**GMP reductase (gmpr-1) in Caenorhabditis elegans**

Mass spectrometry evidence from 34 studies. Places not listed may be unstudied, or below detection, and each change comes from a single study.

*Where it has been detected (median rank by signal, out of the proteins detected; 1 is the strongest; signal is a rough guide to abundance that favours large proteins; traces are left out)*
* whole worm | #51 of 1400 (1 study)
* whole body | #350 of 4900 (10 studies, middle half 310 to 400)
* embryo | #250 of 1900 (1 study)
* young adult | #480 of 4900 (3 studies, 430 to 720)
* whole animal | #500 of 4700 (4 studies, 400 to 720)
* adult worm | #370 of 2100 (1 study)
* whole organism | #530 of 4100 (6 studies, 480 to 1100)
* L4 larva | #530 of 3800 (2 studies, 350 to 700)
* larva | #550 of 3300 (1 study)
* gonad | #480 of 2500 (1 study)
* dauer larva | #590 of 3100 (1 study)
* germline | #410 of 720 (1 study)
* intestine | #730 of 2100 (1 study)
* gravid adult | #1200 of 3400 (1 study)

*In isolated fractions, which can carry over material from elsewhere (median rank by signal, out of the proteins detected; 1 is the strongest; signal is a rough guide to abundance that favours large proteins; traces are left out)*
* whole-animal lysate, soluble fraction | #440 of 4000 (1 study)
* whole-animal lysate, insoluble fraction | #460 of 2700 (1 study)
* whole animal, insoluble fraction | #610 of 3900 (1 study)
* L4 larva, mitochondria | #1200 of 5900 (1 study)

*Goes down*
* adult day 10 vs adult day 1 [single whole adult Caenorhabditis elegans worms]: 1.8-fold (n=10)
* added Sip1 vs no added chaperone [insoluble fraction of lysate from non-synchronized hsp-17 deletion Caenorhabditis elegans heated at 37 °C]: 2.1-fold (n=4)

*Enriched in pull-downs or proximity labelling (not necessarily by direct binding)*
* PID-1 immunoprecipitation from wild type vs from pid-1 mutant [anti-PID-1 immunoprecipitations from nongravid adult Caenorhabditis elegans extracts]: 2.3-fold (n=4)